## Laminin-like protein epi-1 (epi-1), Caenorhabditis elegans

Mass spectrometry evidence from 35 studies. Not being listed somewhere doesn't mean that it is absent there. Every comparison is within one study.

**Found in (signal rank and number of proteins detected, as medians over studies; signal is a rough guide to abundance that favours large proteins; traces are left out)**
young adult; no. 140 of 3000 (4 studies, 22 to 620)
whole animal; no. 320 of 4700 (4 studies, 130 to 750)
gonad; no. 260 of 2500 (1 study)
whole organism; no. 490 of 3800 (7 studies, 300 to 1300)
whole body; no. 800 of 5100 (9 studies, middle half 740 to 960)
intestine; no. 530 of 2100 (1 study)
L4 larva; no. 770 of 3800 (2 studies, 540 to 1000)
germline; no. 440 of 720 (1 study)
embryo; no. 810 of 1900 (1 study)
gravid adult; no. 1300 of 3400 (1 study)
larva; no. 1300 of 3300 (1 study)
dauer larva; no. 1300 of 3100 (1 study)
whole worm; no. 930 of 1400 (1 study)
adult worm; no. 1200 of 2100 (1 study)

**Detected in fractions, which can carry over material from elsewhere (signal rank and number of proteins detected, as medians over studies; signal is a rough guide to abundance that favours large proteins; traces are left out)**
whole animal, insoluble fraction; no. 300 of 3900 (1 study)
larva, soluble fraction; no. 230 of 790 (1 study)
whole animal, polysomes; no. 440 of 2900 (1 study)
L4 larva, mitochondria; no. 1300 of 5900 (1 study)
whole-animal lysate, soluble fraction; no. 1100 of 4000 (1 study)

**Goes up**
insoluble protein aggregates from Caenorhabditis elegans | day 6 vs day 0, wild type | 1.6x (n=3)
whole adult Caenorhabditis elegans worms fed E. coli HT115 | adult day 12 vs adult day 2, both control RNAi | 1.6x (n=5)
whole wild-type Caenorhabditis elegans worms grown on E. coli | metformin (100 mM) vs untreated, in wild-type worms | 1.7x (n=3)

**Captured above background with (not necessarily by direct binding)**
immunoprecipitates from wild-type Caenorhabditis elegans at day 5 of adulthood | anti-Lys48-linked polyubiquitin IP vs anti-FLAG control IP | 11x (n=3)
TurboID proximity-labelling pull-downs from adult Caenorhabditis elegans | TurboID::PRG-1 pull-down vs TurboID::PIE-1 3'UTR control | 14x (n=3)
TurboID proximity-labelling pull-downs from adult Caenorhabditis elegans | TurboID::NPP-14 pull-down vs TurboID::PIE-1 3'UTR control | 8.2x (n=3)

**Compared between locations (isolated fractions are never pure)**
Caenorhabditis elegans | gonad vs intestine, single-worm tissue | 1.7x higher (n=6)